Hsd3b7 3 beta-hydroxysteroid dehydrogenase type 7 in Mus musculus

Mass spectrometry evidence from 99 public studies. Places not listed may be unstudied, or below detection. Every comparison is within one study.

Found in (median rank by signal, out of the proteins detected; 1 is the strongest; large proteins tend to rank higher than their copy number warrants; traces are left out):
liver: #1500 of 5000 (80 studies, middle half 1100 to 1800)
liver-recruited macrophages: #1700 of 4600 (1 study)
hepatocytes: #2000 of 6600 (3 studies, 470 to 3200)
Y1 cells: #1600 of 3400 (1 study)
primary hepatocytes: #2300 of 4900 (2 studies, 2000 to 2500)
skeletal muscle: #2800 of 4700 (2 studies, 530 to 5000)
pancreas: #4100 of 7400 (2 studies, 4100 to 4200)
gonadal white adipocytes: #4500 of 7600 (1 study)
podocytes: #4600 of 7400 (1 study)
brain: #5200 of 8300 (2 studies, 3800 to 6500)
kidney: #5500 of 8200 (2 studies, 3800 to 7300)
glomeruli: #6200 of 9700 (1 study)

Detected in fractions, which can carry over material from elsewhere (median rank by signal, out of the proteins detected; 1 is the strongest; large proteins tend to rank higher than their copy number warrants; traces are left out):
liver, mitochondria: #650 of 2700 (1 study)
liver, membranes: #640 of 2400 (1 study)
liver, cytoplasm: #1300 of 6600 (1 study)
bone marrow, membranes: #1600 of 8500 (1 study)

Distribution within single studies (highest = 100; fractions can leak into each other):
liver 100, brain 17, kidney 15
liver 100, brain 43, kidney 28
liver 100
fractions of 4T1 cells: 2800 g pellet 100, motile vesicles 51, large extracellular vesicles 36, blebbisomes 23, down to small extracellular vesicles 3

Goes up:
Compound 27 Elovl1 inhibitor (5 days) vs vehicle [cytoplasmic fraction of bone marrow cells from INR leukemic mice co-cultured with bone marrow endothelial cells]: 2× (n=3)
Compound 27 Elovl1 inhibitor (7 days) vs vehicle [membrane fraction of bone marrow cells from INR leukemic mice co-cultured with bone marrow endothelial cells]: 1.6× (n=3)
medium from Atg7 knockout adipocytes vs medium from wild type adipocytes, both on high-fat diet [medium conditioned for 24 h by gonadal white adipose tissue adipocytes from high-fat-diet-fed mice]: 2.1× (n=4)
high-fat diet vs chow diet, both vehicle-treated [liver tissue of adult male C57BL/6N mice on a high-fat diet vs liver tissue of adult male C57BL/6N mice on a chow diet]: 1.6× (n=3)
beta-cell Vps41 knockout vs floxed control [pancreatic islets of female mice]: 5.2× (n=3)

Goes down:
Zbed6 knockout vs wild type [C2C12 mouse myoblast cells]: 1.7×
DEN-induced tumor vs saline-treated liver [mitochondria isolated from liver of adult C3H/HeJ mice]: 2.6× (n=8)
DEN-induced tumor vs nontumor tissue of DEN-treated mice [mitochondria isolated from liver of adult C3H/HeJ mice]: 2× (n=9)
CCl4 vs olive oil control [liver of male C57BL/6 mice]: 1.5× (n=3)
hepatocyte Tsc1 knockout with RagA GTP vs wild type [livers of adult female mice after 24 h fasting]: 2.8× (n=4)
liver-specific Lonp1 knockout vs wild type [liver of mice]: 2.3× (n=3)
long-acting glucagon analogue vs vehicle, chow diet [liver of mice]: 1.9× (n=4)
long-acting glucagon analogue vs vehicle, wild type on high-fat diet [liver of mice]: 2.5× (n=4)
poly(I:C) (10 µg/ml, 24 h) vs untrained [macrophages differentiated in culture from mouse Hoxb8 progenitors with M-CSF]: 2.6× (n=4)
IL-4 and IL-33 vs untreated [cultured primary mouse mast cells]: 1.6× (n=4)

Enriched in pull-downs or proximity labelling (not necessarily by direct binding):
FZD4-BioID pull-down vs GFP-BioID pull-down [streptavidin pull-downs of V5-FZD4-BioID from mouse bEnd.3 brain endothelial cells vs streptavidin pull-downs of GFP-BioID from mouse bEnd.3 brain endothelial cells]: quantified only in FZD4 bait (n=2)

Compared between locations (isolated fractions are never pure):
MoVes vs small EVs [extracellular vesicles from mouse 4T1 breast cancer cells]: 15× higher (n=3)
kidney vs liver, ZT7 [Mus musculus nuclear extract]: 11× lower (n=3)
kidney vs liver, ZT10 [Mus musculus nuclear extract]: 11× lower (n=3)
lobule layer 8 vs lobule layer 1 [hepatocytes sorted by CD73 and E-cadherin from mouse liver]: 54× lower (n=5)
liver vs brain [Mus musculus]: 5.8× higher (n=2)
liver vs brain [Mus musculus]: 2.3× higher (n=2)
lung vs liver, ZT7 [Mus musculus nuclear extract]: 13× lower (n=3)
lung vs liver, ZT10 [Mus musculus nuclear extract]: 20× lower (n=3)